Protein Erbb2ip (Erbb2ip) in Rattus norvegicus [M0R9T2]

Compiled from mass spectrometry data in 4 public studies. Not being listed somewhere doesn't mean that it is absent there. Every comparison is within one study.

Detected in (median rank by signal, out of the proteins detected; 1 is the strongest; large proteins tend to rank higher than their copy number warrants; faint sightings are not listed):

- R28 cells; rank 1000 of 4200 (1 study)
- cardiomyocytes; rank 1900 of 5500 (1 study)
- oligodendrocyte precursor cells; rank 1900 of 3400 (1 study)

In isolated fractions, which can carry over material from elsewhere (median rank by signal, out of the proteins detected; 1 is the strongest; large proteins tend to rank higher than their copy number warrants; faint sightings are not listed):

- L6 myoblasts, membranes; rank 820 of 6200 (1 study)

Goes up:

- 6 days of differentiation vs undifferentiated — primary oligodendrocyte precursor cells from neonatal rat cortex, differentiated in culture — 4.1× (n=2)